cytochrome-c oxidase (ccoN-II), Pseudomonas putida

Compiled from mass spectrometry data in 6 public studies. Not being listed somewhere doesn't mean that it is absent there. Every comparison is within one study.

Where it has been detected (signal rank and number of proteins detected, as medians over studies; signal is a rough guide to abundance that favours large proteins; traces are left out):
- cultured cells [#1200 of 2100 (6 studies, 1000 to 1500)]

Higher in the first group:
- acetate vs glucose as sole carbon source — rhamnolipid-producing Pseudomonas putida JAG1 (KT2440 derivative) cells grown in M9 mineral medium — 1.7x (n=5)

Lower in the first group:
- L-malate added to D-alanine vs D-alanine alone — engineered Pseudomonas putida KT2440 strain grown in M9 minimal medium — 1.8x (n=3)
- isoprenol vs no isoprenol — Pseudomonas putida KT2440 strain HGL0496 cultured in M9 glucose medium — 3.2x (n=3)
- isoprenol vs no isoprenol — Pseudomonas putida KT2440 strain HGL0500 cultured in M9 glucose medium — 5.2x (n=3)
- isoprenol vs no isoprenol — Pseudomonas putida KT2440 strain HGL0638 cultured in M9 glucose medium — 13x (n=3)
- isoprenol vs no isoprenol — Pseudomonas putida KT2440 strain HGL0640 cultured in M9 glucose medium — 3.2x (n=3)
- CRISPRi PP_0368+PP_0437 vs control strain — Pseudomonas putida KT2440 CRISPRi strains engineered for isoprenol production — 4.9x (n=3)
- CRISPRi PP_0368+PP_0751+PP_0812+PP_0815 vs control strain — Pseudomonas putida KT2440 CRISPRi strains engineered for isoprenol production — 3.5x (n=3)
- CRISPRi PP_0368+PP_0812+PP_0814 vs control strain — Pseudomonas putida KT2440 CRISPRi strains engineered for isoprenol production — 6.4x (n=3)
- CRISPRi PP_0368+PP_0812+PP_4189 vs control strain — Pseudomonas putida KT2440 CRISPRi strains engineered for isoprenol production — quantified only in control (n=3); this study has 6 more such comparisons

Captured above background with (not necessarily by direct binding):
- PQQ2 probe vs native PQQ — Pseudomonas putida KT2440 cells labeled in situ and enriched on streptavidin — 2.2x (n=4)